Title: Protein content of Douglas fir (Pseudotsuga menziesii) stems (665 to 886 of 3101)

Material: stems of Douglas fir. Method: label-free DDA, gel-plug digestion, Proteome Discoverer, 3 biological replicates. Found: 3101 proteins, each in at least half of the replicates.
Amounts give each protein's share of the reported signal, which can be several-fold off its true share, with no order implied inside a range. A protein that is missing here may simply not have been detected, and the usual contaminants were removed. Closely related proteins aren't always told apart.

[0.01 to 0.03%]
Gene or accession,Protein name
PSME_00000044-RA,protein argonaute 1-like isoform X1
PSME_00000066-RA,"Glucose-6-phosphate isomerase, cytosolic 1"
PSME_00000392-RA,copper transport protein ATX1-like
PSME_00000400-RA,60S ribosomal protein L21-1
PSME_00000476-RA,ATP-dependent chaperone ClpB
PSME_00000532-RA,"ketol-acid reductoisomerase, chloroplastic"
PSME_00000764-RA,"carbamoyl-phosphate synthase large chain, chloroplastic-like"
PSME_00000788-RA,
PSME_00000817-RA,SAL1 phosphatase-like
PSME_00000862-RA,glutathione S-transferase L3-like isoform X1
PSME_00000976-RA,hsp70-binding protein 1-like
PSME_00001090-RA,clathrin heavy chain 1-like
PSME_00001162-RA,sucrose synthase 2
PSME_00001293-RA,protein FLX-like 2
PSME_00001495-RA,"malate dehydrogenase, glyoxysomal"
PSME_00001496-RA,cyclase-associated protein 1
PSME_00001540-RA,"adenylosuccinate synthetase, chloroplastic-like"
PSME_00001649-RA,vesicle-fusing ATPase-like isoform X1
PSME_00001930-RA,alanine aminotransferase 2
PSME_00001965-RA,Desiccation-related protein PCC13-62
PSME_00002215-RA,clathrin light chain 2
PSME_00002272-RA,hexokinase-1-like isoform X2
PSME_00002414-RA,major allergen Pru ar 1
PSME_00002434-RA,expansin-like protein precursor
PSME_00002465-RA,acetylornithine deacetylase-like
PSME_00002687-RA,L-ascorbate oxidase homolog
PSME_00003134-RA,WD-40 repeat-containing protein MSI4-like
PSME_00003206-RA,pre-mRNA-processing factor 39
PSME_00003310-RA,ras-related protein Rab7
PSME_00003421-RA,cytochrome c
PSME_00003477-RA,probable protein phosphatase 2C 76
PSME_00003916-RA,26S protease regulatory subunit 8 homolog A
PSME_00004113-RA,"4-hydroxy-tetrahydrodipicolinate reductase 2, chloroplastic"
PSME_00004141-RA,"arginine--tRNA ligase, cytoplasmic"
PSME_00004503-RA,probable bifunctional methylthioribulose-1-phosphate dehydratase/enolase-phosphatase E1 1
PSME_00004734-RA,polyamine oxidase
PSME_00004883-RA,carbonic anhydrase 2-like
PSME_00004962-RA,anthocyanidin reductase
PSME_00005065-RA,protein disulfide isomerase-like 2-3
PSME_00005178-RA,beta-glucosidase 44-like
PSME_00005366-RA,"gamma carbonic anhydrase 1, mitochondrial"
PSME_00005367-RA,"gamma carbonic anhydrase 1, mitochondrial-like"
PSME_00005438-RA,60S ribosomal protein L17-2
PSME_00005505-RA,nitrile-specifier protein 5
PSME_00005803-RA,"chlorophyll a-b binding protein CP29.1, chloroplastic-like"
PSME_00006102-RA,alpha-galactosidase isoform X3
PSME_00006340-RA,"Nucleic acid-binding, OB-fold-like protein"
PSME_00006772-RA,"ATP synthase delta chain, chloroplastic"
PSME_00006933-RA,polyadenylate-binding protein RBP47 isoform X2
PSME_00007036-RA,serpin-ZX
PSME_00007302-RA,In2-1 protein
PSME_00007510-RA,GDSL esterase/lipase At4g01130-like
PSME_00007616-RA,40S ribosomal protein SA
PSME_00007653-RA,40S ribosomal protein S19-3
PSME_00007702-RA,60S ribosomal protein L28-2-like
PSME_00007815-RA,"30S ribosomal protein 2, chloroplastic"
PSME_00007931-RA,"LOW QUALITY PROTEIN: presequence protease 1, chloroplastic/mitochondrial-like, partial"
PSME_00008314-RA,probable pectinesterase/pectinesterase inhibitor 51
PSME_00008343-RA,heterogeneous nuclear ribonucleoprotein F-like
PSME_00008919-RA,uninformative
PSME_00009208-RA,serine--tRNA ligase isoform X2
PSME_00009680-RA,"probable trans-2-enoyl-CoA reductase, mitochondrial"
PSME_00009850-RA,transmembrane protein 214
PSME_00010083-RA,tropinone reductase homolog At1g07440-like isoform X1
PSME_00010469-RA,nuclear transport factor 2
PSME_00010968-RA,T-complex protein 1 subunit gamma
PSME_00011002-RA,26S proteasome non-ATPase regulatory subunit 2 homolog A
PSME_00011144-RA,putative fructokinase-5 isoform X2
PSME_00011218-RA,"dnaJ homolog 1, mitochondrial-like"
PSME_00011338-RA,"stomatin-like protein 2, mitochondrial"
PSME_00011482-RA,alpha-amylase-like
PSME_00011516-RA,Strictosidine synthase-like 3
PSME_00011536-RA,26S proteasome non-ATPase regulatory subunit 7 homolog A
PSME_00011553-RA,26S protease regulatory subunit 7
PSME_00011579-RA,"50S ribosomal protein L5, chloroplastic"
PSME_00012180-RA,U-box domain-containing protein 72-like
PSME_00012232-RA,SH3 domain-containing protein isoform 3
PSME_00012283-RA,O-acyltransferase WSD1-like isoform X2
PSME_00012753-RA,latex abundant family protein
PSME_00012822-RA,not_annotated
PSME_00013000-RA,40S ribosomal protein S12-like
PSME_00013241-RA,ATP-dependent 6-phosphofructokinase 3-like
PSME_00013276-RA,Glutathione synthetase 2 isoform 1
PSME_00013311-RA,RAB GTPase homolog B1C
PSME_00013533-RA,"protoporphyrinogen oxidase, mitochondrial isoform X1"
PSME_00013602-RA,probable chalcone--flavonone isomerase 3
PSME_00013995-RA,Methylenetetrahydrofolate reductase family protein
PSME_00014224-RA,probable carboxylesterase 15
PSME_00014265-RA,dnaJ protein ERDJ3B-like isoform X2
PSME_00014507-RA,"ATP-dependent zinc metalloprotease FTSH 2, chloroplastic"
PSME_00014829-RA,isocitrate dehydrogenase
PSME_00014843-RA,SKP1-like protein 1A
PSME_00015538-RA,"probable N-acetyl-gamma-glutamyl-phosphate reductase, chloroplastic"
PSME_00015693-RA,NADH dehydrogenase
PSME_00015805-RA,"enolase 1, chloroplastic"
PSME_00015963-RA,guanosine nucleotide diphosphate dissociation inhibitor 2
PSME_00016527-RA,villin-3
PSME_00017172-RA,probable aldo-keto reductase 1 isoform X3
PSME_00017173-RA,probable aldo-keto reductase 1
PSME_00018456-RA,T-complex protein 1 subunit beta
PSME_00018460-RA,Plant basic secretory protein (BSP) family protein
PSME_00018592-RA,FRIGIDA-like protein 3
PSME_00018788-RA,protochlorophyllide reductase
PSME_00018861-RA,T-complex protein 1 subunit theta-like
PSME_00018921-RA,"2-oxoglutarate dehydrogenase, mitochondrial"
PSME_00019246-RA,"monodehydroascorbate reductase, chloroplastic isoform X1"
PSME_00019291-RA,"3-isopropylmalate dehydratase, small subunit"
PSME_00019335-RA,probable aspartyl aminopeptidase isoform X1
PSME_00019776-RA,aspartic proteinase nepenthesin-1-like
PSME_00020382-RA,"outer envelope pore protein 16, chloroplastic"
PSME_00020557-RA,sucrase-related family protein
PSME_00021312-RA,serine carboxypeptidase 1
PSME_00021393-RA,
PSME_00021432-RA,
PSME_00021535-RA,aspartate-semialdehyde dehydrogenase
PSME_00021596-RA,U1 small nuclear ribonucleoprotein A-like isoform X1
PSME_00022113-RA,"diaminopimelate decarboxylase 1, chloroplastic"
PSME_00022285-RA,
PSME_00022344-RA,phenylalanine ammonia-lyase-like
PSME_00024151-RA,"malate dehydrogenase, glyoxysomal-like isoform X1"
PSME_00024920-RA,IAA-amino acid hydrolase ILR1-like 6
PSME_00024977-RA,"succinate-semialdehyde dehydrogenase, mitochondrial isoform X2"
PSME_00024987-RA,cationic peroxidase 1-like
PSME_00025127-RA,spermidine synthase 1
PSME_00025197-RA,protein notum homolog
PSME_00025250-RA,lysM and putative peptidoglycan-binding domain-containing protein 2-like isoform X2
PSME_00025994-RA,alpha-galactosidase
PSME_00026859-RA,germin-like protein 5
PSME_00027010-RA,extensin-2 isoform X1
PSME_00027142-RA,aldo-keto reductase family 4 member C9
PSME_00027324-RA,alanine--tRNA ligase
PSME_00027843-RA,amidase 1-like isoform X1
PSME_00028723-RA,polyadenylate-binding protein 5
PSME_00028857-RA,Soluble inorganic pyrophosphatase
PSME_00029239-RA,"Acid phosphatase 1 precursor, putative"
PSME_00029276-RA,cysteine proteinase RD19a-like
PSME_00029562-RA,ATP synthase CF0 B chain (chloroplast)
PSME_00029779-RA,vacuolar-sorting receptor 3
PSME_00029904-RA,bifunctional aspartate aminotransferase and glutamate/aspartate-prephenate aminotransferase-like
PSME_00030692-RA,basic leucine zipper and W2 domain-containing protein 2-like
PSME_00030932-RA,probable serine/threonine-protein kinase At5g41260
PSME_00031044-RA,dnaJ protein homolog 2-like
PSME_00031168-RA,T-complex protein 1 subunit epsilon-like
PSME_00031572-RA,MLP-like protein 423
PSME_00031612-RA,uninformative
PSME_00031614-RA,"heat shock 70 kDa protein, mitochondrial-like"
PSME_00031680-RA,"delta-aminolevulinic acid dehydratase, chloroplastic isoform X1"
PSME_00031787-RA,"bifunctional 3-dehydroquinate dehydratase/shikimate dehydrogenase, chloroplastic isoform X1"
PSME_00031808-RA,Uncharacterized protein isoform 1
PSME_00031818-RA,26S proteasome non-ATPase regulatory subunit 4 homolog
PSME_00032043-RA,Mitochondrial ATP synthase subunit G protein
PSME_00032248-RA,probable mannitol dehydrogenase
PSME_00032633-RA,titin-like isoform X1
PSME_00032958-RA,nucleosome assembly protein 1
PSME_00032993-RA,serine carboxypeptidase 24-like isoform X1
PSME_00033087-RA,"outer envelope pore protein 24A, chloroplastic-like"
PSME_00033349-RA,ribosomal protein L7Ae/L30e/S12e/Gadd45 family protein
PSME_00034007-RA,tetraspanin-3
PSME_00035043-RA,hydroxyacyl-ACP Dehydrase
PSME_00035173-RA,"protein TIC 62, chloroplastic"
PSME_00035478-RA,2-methylene-furan-3-one reductase-like
PSME_00035674-RA,"protein HHL1, chloroplastic-like isoform X2"
PSME_00035770-RA,nuclear pore complex protein NUP50A
PSME_00035833-RA,probable carboxylesterase 2
PSME_00036238-RA,aspartic proteinase nepenthesin-2-like
PSME_00036307-RA,basic 7S globulin-like
PSME_00036403-RA,"long chain acyl-CoA synthetase 9, chloroplastic-like"
PSME_00036457-RA,"diaminopimelate decarboxylase 2, chloroplastic-like"
PSME_00036809-RA,"nucleoside diphosphate kinase 2, chloroplastic"
PSME_00037123-RA,"dihydrolipoyllysine-residue acetyltransferase component 5 of pyruvate dehydrogenase complex, chloroplastic"
PSME_00037307-RA,"ornithine aminotransferase, mitochondrial-like"
PSME_00037505-RA,translocon-associated protein subunit alpha-like
PSME_00037724-RA,"malate dehydrogenase, chloroplastic"
PSME_00038014-RA,protein couch potato-like
PSME_00038259-RA,SAM50-like protein SPAC17C9.06
PSME_00038361-RA,methyl-CpG-binding domain-containing protein 11-like
PSME_00038759-RA,"asparagine--tRNA ligase, cytoplasmic 1-like"
PSME_00039822-RA,proteasome subunit beta type-3
PSME_00040367-RA,U2 small nuclear ribonucleoprotein A' isoform X2
PSME_00040532-RA,IAP-like protein 1 isoform 5
PSME_00041230-RA,beta-xylosidase/alpha-L-arabinofuranosidase 2
PSME_00041976-RA,dihydropyrimidinase
PSME_00042136-RA,proteasome subunit beta type-4-like
PSME_00042619-RA,laccase-12
PSME_00042626-RA,"probable ribose-5-phosphate isomerase 3, chloroplastic"
PSME_00042744-RA,"photosystem I reaction center subunit XI, chloroplastic"
PSME_00042786-RA,protein CLP1 homolog
PSME_00042893-RA,isoflavone reductase-like protein
PSME_00043019-RA,probable glycerol-3-phosphate dehydrogenase
PSME_00043263-RA,protein PMR5
PSME_00043776-RA,heme-binding protein 2
PSME_00044624-RA,glutelin type-A 1-like
PSME_00045450-RA,Ferredoxin-related
PSME_00045849-RA,probable aldo-keto reductase 2
PSME_00046128-RA,anthocyanidin reductase
PSME_00046256-RA,primary amine oxidase-like
PSME_00046428-RA,cinnamoyl-CoA reductase 1
PSME_00046573-RA,probable pectinesterase 53
PSME_00046838-RA,cell division control protein 48 homolog D
PSME_00047648-RA,LOW QUALITY PROTEIN: GDSL esterase/lipase At4g01130
PSME_00047906-RA,"ferredoxin--NADP reductase, putative"
PSME_00049132-RA,Chloroplastic lipocalin
PSME_00049328-RA,peroxidase 4-like
PSME_00049361-RA,peroxidase 12-like
PSME_00050001-RA,bilirubin oxidase-like
PSME_00050444-RA,small ubiquitin-related modifier 1
PSME_00050706-RA,
PSME_00051101-RA,monothiol glutaredoxin-S17
PSME_00051116-RA,"delta(3,5)-Delta(2,4)-dienoyl-CoA isomerase, mitochondrial-like"
PSME_00051599-RA,not_annotated
PSME_00052358-RA,germin-like protein subfamily 1 member 1
PSME_00052443-RA,allene oxide synthase
PSME_00052565-RA,dehydrin Rab18-like
PSME_00052927-RA,ubiquitin-conjugating enzyme E2 5A-like
PSME_00053194-RA,"phosphoserine aminotransferase 2, chloroplastic-like, partial"
PSME_00053986-RA,cinnamoyl-CoA reductase 1-like
PSME_00054597-RA,early nodulin-like protein 1
PSME_00055015-RA,"6-phosphogluconate dehydrogenase, decarboxylating 1, chloroplastic-like isoform X3"
PSME_00055208-RA,not_annotated
PSME_00055308-RA,dynamin-2A-like
PSME_00056457-RA,
PSME_00056929-RA,"alpha-1,4-glucan-protein synthase"